Homo sapiens FSTL3 (Follistatin-related protein 3)

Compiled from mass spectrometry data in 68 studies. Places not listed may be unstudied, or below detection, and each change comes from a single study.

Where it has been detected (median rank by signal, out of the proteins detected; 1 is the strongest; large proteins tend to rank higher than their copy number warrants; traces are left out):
amniotic fluid [no. 150 of 1700 (2 studies, 110 to 200)]
3D intestinal model [no. 310 of 1100 (1 study)]
NP/inner annulus fibrosus [no. 490 of 990 (1 study)]
nucleus pulposus [no. 450 of 830 (1 study)]
3D intestinal model (Homo sapiens with Entamoeba histolytica) [no. 550 of 1200 (1 study)]
inner annulus fibrosus [no. 580 of 970 (1 study)]
urine [no. 900 of 2200 (4 studies, 620 to 1100)]
cerebrospinal fluid [no. 820 of 1200 (5 studies, 490 to 990)]
placenta barrier model [no. 2100 of 7000 (1 study)]
bronchoalveolar lavage fluid [no. 1300 of 2000 (1 study)]
uterine fluid [no. 1600 of 2400 (1 study)]
low-density neutrophils [no. 2200 of 3200 (1 study)]
luminal progenitor cells [no. 3900 of 5800 (1 study)]

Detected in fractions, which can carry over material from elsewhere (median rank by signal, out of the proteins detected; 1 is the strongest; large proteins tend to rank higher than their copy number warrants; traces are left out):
N/TERT keratinocytes, culture medium [no. 55 of 740 (1 study)]
mesenchymal stem cells, culture medium [no. 120 of 950 (1 study)]
keratinocytes, culture medium [no. 180 of 1600 (1 study)]
iPSC-derived cardiomyocytes, culture medium [no. 180 of 1500 (1 study)]
JEG-3 cells, extracellular vesicles [no. 280 of 1600 (1 study)]
amniotic fluid, depleted of abundant proteins (Homo sapiens with Human cytomegalovirus) [no. 220 of 960 (1 study)]
colorectal cancer organoids, culture medium [no. 470 of 3700 (1 study)]
JEG-3 cells, extracellular vesicles (Homo sapiens with Zika virus) [no. 310 of 1600 (1 study)]
mesenchymal stromal cells, extracellular vesicles [no. 380 of 2200 (1 study)]
pancreatic stellate cells, culture medium [no. 290 of 1100 (1 study)]
HUVEC, culture medium [no. 510 of 3100 (1 study)]
HBEC34-KT cells, culture medium [no. 400 of 1400 (1 study)]
myotubes, culture medium [no. 540 of 2500 (1 study)]
PANC-1 cells, culture medium [no. 600 of 2800 (1 study)]
SUIT-2 cells, culture medium [no. 490 of 1900 (1 study)]
pancreatic ductal adenocarcinoma cells, secretome [no. 650 of 3100 (1 study)]
stem cells from human exfoliated deciduous teeth, culture medium [no. 590 of 2100 (1 study)]
LoVo cells, culture medium [no. 600 of 2100 (1 study)]
urine, extracellular vesicles [no. 750 of 2800 (2 studies, 700 to 800)]
LS1034 cells, culture medium [no. 1500 of 5700 (1 study)]
SW480 cells, culture medium [no. 1500 of 5100 (1 study)]

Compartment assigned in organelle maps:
nucleus [NCI-H1568 cells, NCI-H1975 cells, NCI-H2009 cells]
nucleosol [HCC827 cells]
cytosol (UniProt gives secreted and nucleus) [SGBS preadipocytes]

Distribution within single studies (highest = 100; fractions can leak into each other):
stomach cancer cell lines 100, biliary tract cancer cell lines 83, upper aerodigestive tract cancer cell lines 71, bone cancer cell lines 58, down to soft tissue cancer cell lines 11
MDA-MB-157 cells 100, SUM149PT cells 47, BT-20 cells 34, HCC1143 cells 25, down to HCC1419 cells 15
lung cancer cell lines culture medium 100, cancer-associated fibroblasts culture medium 68, colorectal cancer cell lines culture medium 60, pancreatic cancer cell lines culture medium 31
NCI-H1975 cells culture medium 100, NCI-H23 cells culture medium 29, NCI-H1437 cells culture medium 20

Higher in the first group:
nsp15 H235A EndoU mutant vs wild-type SARS-CoV-2 (72 h) [human stem cell-derived lung alveolar type II epithelial cells]: 2× (n=3)
LPS (24 h) vs untreated [differentiated polarized monolayers of human ARPE-19 cells]: 1.8× (n=3)
STM METTL3 inhibitor vs DMSO [secreted proteins in conditioned medium of cultured human cells]: 1.7× (n=4)
gefitinib-resistant HCC827/GR vs parental HCC827 [human HCC827 lung adenocarcinoma cells]: quantified only in GR resistant (n=3)
auxin-induced UPF1 depletion (18 h) vs DMSO [human HCT116 cells with auxin-inducible degron-tagged UPF1]: 1.7× (n=5)
auxin-induced UPF1 depletion (24 h) vs DMSO [human HCT116 cells with auxin-inducible degron-tagged UPF1]: 2.1× (n=4)
elesclomol with CuCl2 vs vehicle (DMSO) [human HT-1080 fibrosarcoma cells]: 2.4× (n=3)
pro-fibrotic conditions (no bFGF, higher seeding density) vs control (bFGF) [decellularized extracellular matrix deposited by iPSC-derived cardiac fibroblasts]: 5.2× (n=3)
day 17 of differentiation vs day 0 [human induced pluripotent stem cells differentiated into keratinocytes in culture]: quantified only in Day 17 (n=5)
TGF-β1 (48 h) vs untreated [culture medium of human kidney PDGFRβ+ mesenchymal cells]: 1.5× (n=3)
TGF-β1 vs untreated [conditioned medium of human LX-2 hepatic stellate cell line]: 3.5× (n=4)
palbociclib (7 days) vs DMSO [serum-free culture medium of human MDA-MB-231 breast cancer cells]: 1.6× (n=3)
talazoparib (50 nM, 48 h) vs DMSO [human MEL202 uveal melanoma cells with SF3B1 R625G mutation]: 1.6× (n=3)
TGFb1 (20 ng/ml, 5 h) vs untreated, both with control siRNA [conditioned medium of immortalized Duchenne muscular dystrophy human myotubes]: 4.7× (n=3)
TGFb1 (20 ng/ml, 5 h) vs untreated, both with SETDB1 knockdown [conditioned medium of immortalized Duchenne muscular dystrophy human myotubes]: 3.9× (n=3)
RMC-7977 (168 h) vs DMSO [human PANC-1 pancreatic cancer cells]: 2.6× (n=3)
IL-1β priming vs unprimed [conditioned medium of placenta-derived mesenchymal stromal cells from human donors]: 2.3× (n=3)
12 h after enzymatic dissociation vs undissociated monolayer [human induced pluripotent stem cell-derived retinal pigment epithelium monolayers]: 2× (n=3)
48 h after enzymatic dissociation vs undissociated monolayer [human induced pluripotent stem cell-derived retinal pigment epithelium monolayers]: 1.8× (n=3)
recipients 4 weeks after transplantation vs donors before transplantation [urine of people in living kidney transplantation]: 3.7× (n=23)

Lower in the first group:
HSL siRNA knockdown vs control GFP siRNA [conditioned medium of human adipocytes differentiated in culture from adipose-derived stem cells]: 2× (n=8)
leader vs follower subpopulation [conditioned medium of human H1299 leader subpopulation cells vs conditioned medium of human H1299 follower subpopulation cells]: 3.3× (n=4)
5 µM clomiphene citrate (24 h) vs untreated [secretome of human fallopian tube secretory epithelial cells expanded in culture from tubal tissue]: 1.6× (n=3)
10 µM tebufenpyrad vs DMSO solvent control, 24 h [culture medium of differentiated human HepaRG cells]: 2× (n=3)
narciclasine (24 h) vs DMSO [human HMC3 microglial cells]: 2.2× (n=3)
Torin2 (24 h) vs DMSO [human HMC3 microglial cells]: 2.5× (n=3)
DMAG-17 (3 days) vs untreated [proliferative early-passage human IMR90 lung fibroblasts]: 1.8× (n=3)
serum starvation (0.01% FBS, 1 day) vs complete medium [proliferative early-passage human IMR90 lung fibroblasts]: 1.7× (n=3)
large cell neuroendocrine carcinoma vs adenocarcinoma [early-stage non-small cell lung cancer tumours]: 1.6× (n=10)

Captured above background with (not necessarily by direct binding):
HILPDA-TurboID pull-down vs NES-TurboID pull-down [streptavidin pull-downs from human RCC4 clear cell renal carcinoma cells expressing TurboID fusions]: quantified only in HILPDA bait (n=2)